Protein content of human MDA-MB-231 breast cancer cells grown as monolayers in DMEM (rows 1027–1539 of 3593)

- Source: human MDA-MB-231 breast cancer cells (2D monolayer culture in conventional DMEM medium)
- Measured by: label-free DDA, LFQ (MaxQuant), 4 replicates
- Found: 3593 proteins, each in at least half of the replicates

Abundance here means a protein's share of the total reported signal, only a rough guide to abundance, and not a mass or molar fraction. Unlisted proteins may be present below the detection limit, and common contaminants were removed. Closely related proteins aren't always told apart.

gene name,name,abundance (ppm)
PGM3,Phosphoacetylglucosamine mutase,130
DDX6,Probable ATP-dependent RNA helicase DDX6,130
DTD1,D-aminoacyl-tRNA deacylase 1,130
PUF60,Poly(U)-binding-splicing factor PUF60,130
Snrpn,Small nuclear ribonucleoprotein-associated protein N,130
GORASP2,Golgi reassembly-stacking protein 2,130
RAP2B/RAP2A,Ras-related protein Rap-2b,130
ELOVL5,Very long chain fatty acid elongase 5,130
AP1B1,AP-1 complex subunit beta-1,120
GNS,N-acetylglucosamine-6-sulfatase,120
DDX42,ATP-dependent RNA helicase DDX42,120
F3,Tissue factor,120
CRK,Adapter molecule crk,120
UNC45A,Protein unc-45 homolog A,120
BAG2,BAG family molecular chaperone regulator 2,120
CDV3,Protein CDV3 homolog,120
EBF2/EBF1/EBF3/…,Transcription factor COE2,120
TBRG4,FAST kinase domain-containing protein 4,120
CRKL,Crk-like protein,120
UBQLN1,Ubiquilin-1,120
IFIT1,Antiviral innate immune response effector IFIT1,120
GRPEL1,"GrpE protein homolog 1, mitochondrial",120
VMP1,Vacuole membrane protein 1,120
SH3GLB1,Endophilin-B1,120
H1-2,Histone H1.2,120
ACO1,Cytoplasmic aconitate hydratase,120
NHERF1,Na(+)/H(+) exchange regulatory cofactor NHE-RF1,120
UQCR10,Cytochrome b-c1 complex subunit 9,120
UBA3,NEDD8-activating enzyme E1 catalytic subunit,120
CAT,Catalase,120
SFXN1,Sideroflexin-1,120
ELOB,Elongin-B,120
KIFC1,Kinesin-like protein KIFC1,120
EEF1A2,Elongation factor 1-alpha 2,120
HSD17B4,Peroxisomal multifunctional enzyme type 2,120
DBN1,Drebrin,120
RIGI,Antiviral innate immune response receptor RIG-I,120
GNAI3,Guanine nucleotide-binding protein G(i) subunit alpha-3,120
SSRP1,FACT complex subunit SSRP1,120
TRMT10C,tRNA methyltransferase 10 homolog C,120
DDT/DDTL,D-dopachrome decarboxylase,120
DHCR24,Delta(24)-sterol reductase,120
ENPP1,Ectonucleotide pyrophosphatase/phosphodiesterase family member 1,120
FIS1,Mitochondrial fission 1 protein,120
LRRC47,Leucine-rich repeat-containing protein 47,120
MYO6,Unconventional myosin-VI,120
ECE1,Endothelin-converting enzyme 1,120
RBM39,RNA-binding protein 39,120
CYP51A1,Lanosterol 14-alpha demethylase,120
ABCF1,ATP-binding cassette sub-family F member 1,120
NOP58,Nucleolar protein 58,120
PARVA,Alpha-parvin,120
ALDH1B1,"Aldehyde dehydrogenase X, mitochondrial",120
ATP5F1C,"ATP synthase F(1) complex subunit gamma, mitochondrial",120
EHD2,EH domain-containing protein 2,120
Lypla2,Acyl-protein thioesterase 2,120
SBDS,Ribosome maturation protein SBDS,120
DNAJC9,DnaJ homolog subfamily C member 9,120
SNRNP200,U5 small nuclear ribonucleoprotein 200 kDa helicase,120
PHPT1,14 kDa phosphohistidine phosphatase,120
ECPAS,Proteasome adapter and scaffold protein ECM29,120
GSTM2,Glutathione S-transferase Mu 2,120
SRP54,Signal recognition particle subunit SRP54,120
SNU13,NHP2-like protein 1,120
GATD3,"Glutamine amidotransferase-like class 1 domain-containing protein 3, mitochondrial",120
EIF4G2,Eukaryotic translation initiation factor 4 gamma 2,120
TIPRL,TIP41-like protein,120
KPNA3,Importin subunit alpha-4,120
RRAS2,Ras-related protein R-Ras2,120
PSMD14,26S proteasome non-ATPase regulatory subunit 14,120
EWSR1,RNA-binding protein EWS,120
EIF3H,Eukaryotic translation initiation factor 3 subunit H,120
CD81,CD81 antigen,120
COMT,Catechol O-methyltransferase,110
DYNLT1,Dynein light chain Tctex-type 1,110
ACAA1,"3-ketoacyl-CoA thiolase, peroxisomal",110
UBE2K,Ubiquitin-conjugating enzyme E2 K,110
ECI2,Enoyl-CoA delta isomerase 2,110
SEC61B,Protein transport protein Sec61 subunit beta,110
PPP2R5D,Serine/threonine-protein phosphatase 2A 56 kDa regulatory subunit delta isoform,110
TM9SF2,Transmembrane 9 superfamily member 2,110
CLTB,Clathrin light chain B,110
UROD,Uroporphyrinogen decarboxylase,110
DBNL,Drebrin-like protein,110
PTCD3,Small ribosomal subunit protein mS39,110
ATP2B1,Plasma membrane calcium-transporting ATPase 1,110
AP1M1,AP-1 complex subunit mu-1,110
PTPA,Serine/threonine-protein phosphatase 2A activator,110
PDLIM5,PDZ and LIM domain protein 5,110
CUL4B,Cullin-4B,110
TXNL1,Thioredoxin-like protein 1,110
TOP1,DNA topoisomerase 1,110
RAB21,Ras-related protein Rab-21,110
CSDE1,Cold shock domain-containing protein E1,110
PALLD,Palladin,110
SLC16A3,Monocarboxylate transporter 4,110
MVD,Diphosphomevalonate decarboxylase,110
CD74,HLA class II histocompatibility antigen gamma chain,110
Kdelr1,ER lumen protein-retaining receptor 1,110
DDX17,Probable ATP-dependent RNA helicase DDX17,110
AIMP1,Aminoacyl tRNA synthase complex-interacting multifunctional protein 1,110
SCFD1,Sec1 family domain-containing protein 1,110
CYB5R1,NADH-cytochrome b5 reductase 1,110
EDF1,Endothelial differentiation-related factor 1,110
TPR,Nucleoprotein TPR,110
CD82,CD82 antigen,110
PRKACA,cAMP-dependent protein kinase catalytic subunit alpha,110
SPAG9,C-Jun-amino-terminal kinase-interacting protein 4,110
CDCP1,CUB domain-containing protein 1,110
DECR1,"2,4-dienoyl-CoA reductase [(3E)-enoyl-CoA-producing], mitochondrial",110
MTMR14,"Phosphatidylinositol-3,5-bisphosphate 3-phosphatase MTMR14",110
DSP,Desmoplakin,110
XPO7,Exportin-7,110
MAP1LC3B/MAP1LC3B2/MAP1LC3A,Microtubule-associated protein 1 light chain 3 beta,110
KARS1,Lysine--tRNA ligase,110
ACSL3,Fatty acid CoA ligase Acsl3,110
SERPINE1,Plasminogen activator inhibitor 1,110
DDX46,Probable ATP-dependent RNA helicase DDX46,110
LSM8,U6 snRNA-associated Sm-like protein LSm8,110
PCYT2,Ethanolamine-phosphate cytidylyltransferase,110
SNRNP70,U1 small nuclear ribonucleoprotein 70 kDa,110
DDX39A,ATP-dependent RNA helicase DDX39A,110
SF3B2,Splicing factor 3B subunit 2,110
DTYMK,Thymidylate kinase,110
PABPC4,Polyadenylate-binding protein 4,110
PPP3CA,Protein phosphatase 3 catalytic subunit alpha,110
GSDME,Gasdermin-E,110
HINT2,Adenosine 5'-monophosphoramidase HINT2,110
GSTZ1,Maleylacetoacetate isomerase,110
TMEM33,Transmembrane protein 33,110
MTCH2,Mitochondrial carrier homolog 2,110
HEXB,Beta-hexosaminidase subunit beta,110
ALDH3A2,Aldehyde dehydrogenase family 3 member A2,110
GRSF1,G-rich sequence factor 1,110
GBP1,Guanylate-binding protein 1,110
HDAC1,Histone deacetylase 1,110
NHERF2,Na(+)/H(+) exchange regulatory cofactor NHE-RF2,110
PARP1,Poly [ADP-ribose] polymerase 1,110
CALD1,Caldesmon,110
BLVRB,Flavin reductase (NADPH),110
FKBP8,Peptidyl-prolyl cis-trans isomerase FKBP8,110
SAP18,Histone deacetylase complex subunit SAP18,110
TMEM97,Sigma intracellular receptor 2,110
DST,Dystonin,110
SMC1A,Structural maintenance of chromosomes protein 1A,110
IFITM3,Interferon-induced transmembrane protein 3,110
MRPL12,Large ribosomal subunit protein bL12m,110
SYNGR2,Synaptogyrin-2,100
PRNP,Major prion protein,100
DCTN3,Dynactin subunit 3,100
SH3KBP1,SH3 domain-containing kinase-binding protein 1,100
MTDH,Protein LYRIC,100
PSPC1,Paraspeckle component 1,100
TWF1,Twinfilin-1,100
OXSR1,Serine/threonine-protein kinase OSR1,100
ATP5MG,"ATP synthase F(0) complex subunit g, mitochondrial",100
XRN2,5'-3' exoribonuclease 2,100
AP2S1,AP-2 complex subunit sigma,100
DAP,Death-associated protein 1,100
P3H1,Prolyl 3-hydroxylase 1,100
SERPINB9,Serpin B9,100
AP2A2,AP-2 complex subunit alpha-2,100
PRXL2A,Peroxiredoxin-like 2A,100
RBM14,RNA-binding protein 14,100
PREP,Prolyl endopeptidase,100
AIFM1,"Apoptosis-inducing factor 1, mitochondrial",100
PFKM,"ATP-dependent 6-phosphofructokinase, muscle type",100
CARHSP1,Calcium-regulated heat-stable protein 1,100
Wnk1,Serine/threonine-protein kinase WNK1,100
METAP2,Methionine aminopeptidase 2,100
PPME1,Protein phosphatase methylesterase 1,100
TBC1D13,TBC1 domain family member 13,100
COX6B1,Cytochrome c oxidase subunit 6B1,100
EDIL3,EGF-like repeat and discoidin I-like domain-containing protein 3,100
ACOT1/ACOT2,Acyl-coenzyme A thioesterase 1,100
VPS26A,Vacuolar protein sorting-associated protein 26A,100
SUMF2,Inactive C-alpha-formylglycine-generating enzyme 2,100
PDLIM7,PDZ and LIM domain protein 7,100
UBAP2L,Ubiquitin-associated protein 2-like,100
SEC31A,Protein transport protein Sec31A,100
STRN,Striatin,100
CTPS1,CTP synthase 1,100
PPIF,"Peptidyl-prolyl cis-trans isomerase F, mitochondrial",100
BPNT1,"3'(2'),5'-bisphosphate nucleotidase 1",100
FADD,FAS-associated death domain protein,100
ACTL6A,Actin-like protein 6A,100
APP,Amyloid-beta precursor protein,100
IARS2,"Isoleucine--tRNA ligase, mitochondrial",100
CHCHD3,MICOS complex subunit MIC19,100
DAZAP1,DAZ-associated protein 1,100
PFDN2,Prefoldin subunit 2,100
SEC61G,Protein transport protein Sec61 subunit gamma,100
TRA2A,Transformer-2 protein homolog alpha,100
FAM3C,Protein FAM3C,100
AHCYL1,S-adenosylhomocysteine hydrolase-like protein 1,100
XPO5,Exportin-5,99
EIF4E,Eukaryotic translation initiation factor 4E,99
GSR,"Glutathione reductase, mitochondrial",99
ITPR3,"Inositol 1,4,5-trisphosphate-gated calcium channel ITPR3",99
UPF1,Regulator of nonsense transcripts 1,99
REXO2,"Oligoribonuclease, mitochondrial",99
TIMM44,Mitochondrial import inner membrane translocase subunit TIM44,99
THRAP3,Thyroid hormone receptor-associated protein 3,99
NCSTN,Nicastrin,99
CZIB,CXXC motif containing zinc binding protein,99
ATP6V1C1,V-type proton ATPase subunit C 1,99
STIM1,Stromal interaction molecule 1,99
LBR,Delta(14)-sterol reductase LBR,99
CKAP5,Cytoskeleton-associated protein 5,98
RAB1A,Ras-related protein Rab-1A,98
PFDN4,Prefoldin subunit 4,98
ANLN,Anillin,98
DNAJC5,DnaJ homolog subfamily C member 5,98
CNPY2,Protein canopy homolog 2,98
CKB,Creatine kinase B-type,98
EPS8L2,Epidermal growth factor receptor kinase substrate 8-like protein 2,98
MAGT1,Dolichyl-diphosphooligosaccharide--protein glycosyltransferase subunit MAGT1,98
BID,BH3-interacting domain death agonist,98
MAN2B1,Lysosomal alpha-mannosidase,97
ATAD3A,ATPase family AAA domain-containing protein 3A,97
SPR,Sepiapterin reductase,97
IDE,Insulin-degrading enzyme,97
EMD,Emerin,97
RAB18,Ras-related protein Rab-18,97
NSUN2,RNA cytosine C(5)-methyltransferase NSUN2,97
YME1L1,ATP-dependent zinc metalloprotease YME1L1,97
WDR77,Methylosome protein WDR77,97
RCC1,Regulator of chromosome condensation,97
HSDL2,Hydroxysteroid dehydrogenase-like protein 2,97
EGFR,Epidermal growth factor receptor,97
ABCD3,ATP-binding cassette sub-family D member 3,97
ABHD14B,Putative protein-lysine deacylase ABHD14B,96
FAF2,FAS-associated factor 2,96
TMED7,Transmembrane emp24 domain-containing protein 7,96
PPIL1,Peptidyl-prolyl cis-trans isomerase-like 1,96
DKC1,H/ACA ribonucleoprotein complex subunit DKC1,96
PPP5C,Serine/threonine-protein phosphatase 5,96
MAPK14,Mitogen-activated protein kinase 14,96
BUB3,Mitotic checkpoint protein BUB3,95
CAD,Multifunctional protein CAD,95
TPD52,Tumor protein D52,95
ITGA6,Integrin alpha-6,95
AKR7A2,Aflatoxin B1 aldehyde reductase member 2,95
OSTF1,Osteoclast-stimulating factor 1,95
GNPDA1,Glucosamine-6-phosphate deaminase 1,95
PSMB10,Proteasome subunit beta type-10,95
STEAP3,Metalloreductase STEAP3,95
YARS1,"Tyrosine--tRNA ligase, cytoplasmic",95
COX5B,"Cytochrome c oxidase subunit 5B, mitochondrial",94
ELMOD2,ELMO domain-containing protein 2,94
LANCL2,LanC-like protein 2,94
RCN2,Reticulocalbin-2,94
PACSIN2,Protein kinase C and casein kinase substrate in neurons protein 2,94
SCARB2,Lysosome membrane protein 2,94
RSL1D1,Ribosomal L1 domain-containing protein 1,94
TMED9,Transmembrane emp24 domain-containing protein 9,94
SEPTIN10,Septin-10,93
PAIP1,Polyadenylate-binding protein-interacting protein 1,93
MCM3,DNA replication licensing factor MCM3,93
GMPS,GMP synthase [glutamine-hydrolyzing],93
IDH3G,"Isocitrate dehydrogenase [NAD] subunit gamma, mitochondrial",93
MRPL37,Large ribosomal subunit protein mL37,93
GBA1,Lysosomal acid glucosylceramidase,93
NPM3,Nucleoplasmin-3,93
GMDS,"GDP-mannose 4,6 dehydratase",93
ETFB,Electron transfer flavoprotein subunit beta,93
CBR3,Carbonyl reductase [NADPH] 3,93
SAMM50,Sorting and assembly machinery component 50 homolog,93
GBE1,"1,4-alpha-glucan-branching enzyme",93
CTNND1,Catenin delta-1,93
IKBIP,Inhibitor of nuclear factor kappa-B kinase-interacting protein,92
RTCA,RNA 3'-terminal phosphate cyclase,92
CRIP2,Cysteine-rich protein 2,92
TRIP10,Cdc42-interacting protein 4,92
PFAS,Phosphoribosylformylglycinamidine synthase,92
APLP2,Amyloid beta precursor like protein 2,92
FXR1,RNA-binding protein FXR1,92
ARL3,ADP-ribosylation factor-like protein 3,92
DNAJB6,DnaJ homolog subfamily B member 6,92
BOLA2,BolA-like protein 2,92
SNRPA1,U2 small nuclear ribonucleoprotein A',92
SF3B4,Splicing factor 3B subunit 4,92
UBE2Z,Ubiquitin-conjugating enzyme E2 Z,91
ARHGEF2,Rho guanine nucleotide exchange factor 2,91
SNX3,Sorting nexin-3,91
PML,Protein PML,91
EMP3,Epithelial membrane protein 3,91
AGK,"Acylglycerol kinase, mitochondrial",91
TSN,Translin,91
ITPA,Inosine triphosphate pyrophosphatase,91
ATP5PB,"ATP synthase peripheral stalk subunit b, mitochondrial",91
CHD4,Chromodomain-helicase-DNA-binding protein 4,91
TFRC,Transferrin receptor protein 1,91
STAU1,Double-stranded RNA-binding protein Staufen homolog 1,90
RTN3,Reticulon-3,90
PRRC1,Protein PRRC1,90
PPA2,"Inorganic pyrophosphatase 2, mitochondrial",90
NIT2,Omega-amidase NIT2,90
POGLUT3,Protein O-glucosyltransferase 3,90
PGM2,Phosphopentomutase,90
GTF2I,General transcription factor II-I,90
PSMD8,26S proteasome non-ATPase regulatory subunit 8,90
PDCD10,Programmed cell death protein 10,89
SEC61A1/SEC61A2,Protein transport protein Sec61 subunit alpha isoform 1,89
ZMPSTE24,CAAX prenyl protease 1 homolog,89
Tmco1,Calcium load-activated calcium channel,89
SEC24C,Protein transport protein Sec24C,89
TMX1,Thioredoxin-related transmembrane protein 1,88
TM9SF4,Transmembrane 9 superfamily member 4,88
CERS2,Ceramide synthase 2,88
PEPD,Xaa-Pro dipeptidase,88
SRSF9,Serine/arginine-rich splicing factor 9,88
ATP5F1D,"ATP synthase F(1) complex subunit delta, mitochondrial",88
PPP1R7,Protein phosphatase 1 regulatory subunit 7,88
BCCIP,BRCA2 and CDKN1A-interacting protein,88
SARNP,SAP domain-containing ribonucleoprotein,87
Lamb2,Laminin subunit beta-2,87
TNPO3,Transportin-3,87
HP1BP3,Heterochromatin protein 1-binding protein 3,87
AK2,"Adenylate kinase 2, mitochondrial",87
CRYZ,Quinone oxidoreductase,87
STT3A,Dolichyl-diphosphooligosaccharide--protein glycosyltransferase subunit STT3A,87
NRBP1,Nuclear receptor-binding protein,87
BAX,Apoptosis regulator BAX,87
MAGOHB/MAGOH,Protein mago nashi homolog 2,87
LYPLA1,Acyl-protein thioesterase 1,86
PABPN1,Polyadenylate-binding protein 2,86
BAG6,Large proline-rich protein BAG6,86
NUDCD1,NudC domain-containing protein 1,86
NRAS,GTPase NRas,86
RANGAP1,Ran GTPase-activating protein 1,86
RHOG,Rho-related GTP-binding protein RhoG,86
CD2AP,CD2-associated protein,86
LSM3,U6 snRNA-associated Sm-like protein LSm3,86
HK2,Hexokinase-2,86
CPSF6,Cleavage and polyadenylation specificity factor subunit 6,86
RPRD1B,Regulation of nuclear pre-mRNA domain-containing protein 1B,85
PTRH2,"Peptidyl-tRNA hydrolase 2, mitochondrial",85
ARFGAP3,ADP-ribosylation factor GTPase-activating protein 3,85
PAWR,PRKC apoptosis WT1 regulator protein,85
CKS1B,Cyclin-dependent kinases regulatory subunit 1,85
DRG1,Developmentally-regulated GTP-binding protein 1,85
CTNNB1,Catenin beta-1,85
MYH10,Myosin-10,85
PLD3,5'-3' exonuclease PLD3,85
ATP6V0D1,V-type proton ATPase subunit d 1,85
ACAA2,"3-ketoacyl-CoA thiolase, mitochondrial",85
FUBP1,Far upstream element-binding protein 1,85
PFDN1,Prefoldin subunit 1,85
FUBP3,Far upstream element-binding protein 3,84
NOLC1,Nucleolar and coiled-body phosphoprotein 1,84
TTC38,Tetratricopeptide repeat protein 38,84
TOP2A,DNA topoisomerase 2-alpha,84
HDAC2,Histone deacetylase 2,84
VAMP8,Vesicle-associated membrane protein 8,84
COPS3,COP9 signalosome complex subunit 3,84
NCAPD2,Condensin complex subunit 1,84
PAPSS1,Bifunctional 3'-phosphoadenosine 5'-phosphosulfate synthase 1,84
DCUN1D1,DCN1-like protein 1,84
PPP4C,Serine/threonine-protein phosphatase 4 catalytic subunit,83
WDR11,WD repeat-containing protein 11,83
PSMB9,Proteasome subunit beta type-9,83
LUC7L2,Putative RNA-binding protein Luc7-like 2,83
UFD1,Ubiquitin recognition factor in ER-associated degradation protein 1,83
POR,NADPH--cytochrome P450 reductase,83
TJP2,Tight junction protein 2,83
MSH2,DNA mismatch repair protein Msh2,83
LPP,Lipoma-preferred partner,83
ANAPC7,Anaphase-promoting complex subunit 7,82
KCTD12,BTB/POZ domain-containing protein KCTD12,82
DIAPH1,Protein diaphanous homolog 1,82
AKR1C1/AKR1C2,Aldo-keto reductase family 1 member C1,82
MFGE8,Lactadherin,82
SLK,STE20-like serine/threonine-protein kinase,82
POFUT1,GDP-fucose protein O-fucosyltransferase 1,82
MICOS13,MICOS complex subunit MIC13,82
DIABLO,Diablo IAP-binding mitochondrial protein,82
LNPEP,Leucyl-cystinyl aminopeptidase,82
SLC25A10,Mitochondrial dicarboxylate carrier,82
ERLIN2,Erlin-2,82
MVK,Mevalonate kinase,82
ARHGAP18,Rho GTPase-activating protein 18,82
NDUFA4,Cytochrome c oxidase subunit NDUFA4,81
HDLBP,Vigilin,81
SF3A3,Splicing factor 3A subunit 3,81
NSFL1C,NSFL1 cofactor p47,81
Csnk2a1,Casein kinase II subunit alpha,81
TTLL12,Tubulin--tyrosine ligase-like protein 12,81
COPG2,Coatomer subunit gamma-2,81
CLIC3,Chloride intracellular channel protein 3,81
UFM1,Ubiquitin-fold modifier 1,81
NUP133,Nuclear pore complex protein Nup133,81
NDUFA9,"NADH dehydrogenase [ubiquinone] 1 alpha subcomplex subunit 9, mitochondrial",81
RAB8A,Ras-related protein Rab-8A,81
ALG2,"Alpha-1,3/1,6-mannosyltransferase ALG2",81
SCAMP3,Secretory carrier-associated membrane protein 3,80
RAP1GDS1,Rap1 GTPase-GDP dissociation stimulator 1,80
TNS3,Tensin-3,80
SOAT1,Sterol O-acyltransferase 1,80
C11orf54,Ester hydrolase C11orf54,80
STXBP2,Syntaxin-binding protein 2,80
SLC25A4,ADP/ATP translocase 1,80
MFSD10,Major facilitator superfamily domain-containing protein 10,80
COMMD3,COMM domain-containing protein 3,80
GGPS1,Geranylgeranyl pyrophosphate synthase,80
DHX30,ATP-dependent RNA helicase DHX30,79
SERINC1,Serine incorporator 1,79
NDUFS3,"NADH dehydrogenase [ubiquinone] iron-sulfur protein 3, mitochondrial",79
USP39,Ubiquitin carboxyl-terminal hydrolase 39,79
IGF2BP3,Insulin-like growth factor 2 mRNA-binding protein 3,79
TTC1,Tetratricopeptide repeat protein 1,79
UGGT1,UDP-glucose:glycoprotein glucosyltransferase 1,79
PSMD9,26S proteasome non-ATPase regulatory subunit 9,79
RETSAT,"All-trans-retinol 13,14-reductase",79
USP9X,Ubiquitin carboxyl-terminal hydrolase 9X,79
RIC8A,Chaperone Ric-8A,79
NELFB,Negative elongation factor B,79
SLIRP,"SRA stem-loop-interacting RNA-binding protein, mitochondrial",79
SLC25A13,"Electrogenic aspartate/glutamate antiporter SLC25A13, mitochondrial",78
ATP6V1B2,"V-type proton ATPase subunit B, brain isoform",78
EEF1E1,Eukaryotic translation elongation factor 1 epsilon-1,78
PRPF40A,Pre-mRNA-processing factor 40 homolog A,78
AK4,"Adenylate kinase 4, mitochondrial",78
SCCPDH,Saccharopine dehydrogenase-like oxidoreductase,78
RAE1,mRNA export factor RAE1,78
APEH,Acylamino-acid-releasing enzyme,78
CBX1,Chromobox protein homolog 1,78
GALE,UDP-glucose 4-epimerase,78
ENY2,Transcription and mRNA export factor ENY2,78
CYFIP1,Cytoplasmic FMR1-interacting protein 1,78
FBL,rRNA 2'-O-methyltransferase fibrillarin,77
LARP7,La-related protein 7,77
BRIX1,Ribosome biogenesis protein BRX1 homolog,77
GALNT7,N-acetylgalactosaminyltransferase 7,77
LMAN1,Protein ERGIC-53,77
PBDC1,Protein PBDC1,77
GRWD1,Glutamate-rich WD repeat-containing protein 1,77
MCM2,DNA replication licensing factor MCM2,77
GET4,Golgi to ER traffic protein 4 homolog,77
NECAP2,Adaptin ear-binding coat-associated protein 2,77
INPPL1,"Phosphatidylinositol 3,4,5-trisphosphate 5-phosphatase 2",77
OGFR,Opioid growth factor receptor,77
RANBP3,Ran-binding protein 3,76
CLPTM1,Putative lipid scramblase CLPTM1,76
NSF,Vesicle-fusing ATPase,76
SNW1,SNW domain-containing protein 1,76
PLAT,Tissue-type plasminogen activator,76
LACTB2,Endoribonuclease LACTB2,76
TOLLIP,Toll-interacting protein,76
CCAR2,Cell cycle and apoptosis regulator protein 2,76
MOGS,Mannosyl-oligosaccharide glucosidase,76
SF3A2,Splicing factor 3A subunit 2,76
BROX,BRO1 domain-containing protein BROX,76
PSMD10,26S proteasome non-ATPase regulatory subunit 10,76
IFIT2,Interferon-induced protein with tetratricopeptide repeats 2,75
Cbx5,Chromobox protein homolog 5,75
UBA2,SUMO-activating enzyme subunit 2,75
UBASH3B,Ubiquitin-associated and SH3 domain-containing protein B,75
ZNF185,Zinc finger protein 185,75
DRG2,Developmentally-regulated GTP-binding protein 2,75
AP1G1,AP-1 complex subunit gamma-1,75
ARPC5L,Actin-related protein 2/3 complex subunit 5-like protein,75
CUL5,Cullin-5,75
TMEM165,Putative divalent cation/proton antiporter TMEM165,75
NT5C2,Cytosolic purine 5'-nucleotidase,75
PPM1G,Protein phosphatase 1G,75
NPC1,NPC intracellular cholesterol transporter 1,75
ARF5,ADP-ribosylation factor 5,75
UQCRFS1/UQCRFS1P1,"Cytochrome b-c1 complex subunit Rieske, mitochondrial",74
LSM6,U6 snRNA-associated Sm-like protein LSm6,74
RETREG3,Reticulophagy regulator 3,74
CD47,Leukocyte surface antigen CD47,74
PLS1,Plastin-1,74
PHF6,PHD finger protein 6,74
CAB39,Calcium-binding protein 39,74
CMBL,Carboxymethylenebutenolidase homolog,74
CETN2,Centrin-2,74
TOR1AIP1,Torsin-1A-interacting protein 1,74
DUT,"Deoxyuridine 5'-triphosphate nucleotidohydrolase, mitochondrial",74
LETM1,Mitochondrial proton/calcium exchanger protein,74
UBE2L6,Ubiquitin/ISG15-conjugating enzyme E2 L6,74
USO1,General vesicular transport factor p115,74
LPXN,Leupaxin,74
NAA15,"N-alpha-acetyltransferase 15, NatA auxiliary subunit",74
ALDH6A1,"Methylmalonate-semialdehyde/malonate-semialdehyde dehydrogenase [acylating], mitochondrial",74
QDPR,Dihydropteridine reductase,74
SLC25A11,Mitochondrial 2-oxoglutarate/malate carrier protein,73
RALA,Ras-related protein Ral-A,73
ATP6V1E1,V-type proton ATPase subunit E 1,73
KIFBP,KIF-binding protein,73
RHEB,GTP-binding protein Rheb,73
SMC2,Structural maintenance of chromosomes protein 2,73
SAR1B,Small COPII coat GTPase SAR1B,73
SUCLG1,"Succinate--CoA ligase [ADP/GDP-forming] subunit alpha, mitochondrial",73
PDLIM4,PDZ and LIM domain protein 4,73
NAA10,N-alpha-acetyltransferase 10,73
CCDC47,PAT complex subunit CCDC47,73
ILK,Scaffold protein ILK,73
SMARCC2,SWI/SNF complex subunit SMARCC2,73
MLEC,Malectin,73
CHMP5,Charged multivesicular body protein 5,73
RAB35,Ras-related protein Rab-35,73
MACF1,"Microtubule-actin cross-linking factor 1, isoforms 1/2/3/4/5",72
ME1,NADP-dependent malic enzyme,72
NCAPG,Condensin complex subunit 3,72
LYAR,Cell growth-regulating nucleolar protein,72
RDH11,Retinol dehydrogenase 11,72
MAT2B,Methionine adenosyltransferase 2 subunit beta,72
GAPVD1,GTPase-activating protein and VPS9 domain-containing protein 1,72
NUDT21,Cleavage and polyadenylation specificity factor subunit 5,72
RAB34,Ras-related protein Rab-34,72
PPP6C,Serine/threonine-protein phosphatase 6 catalytic subunit,72
SF3A1,Splicing factor 3A subunit 1,72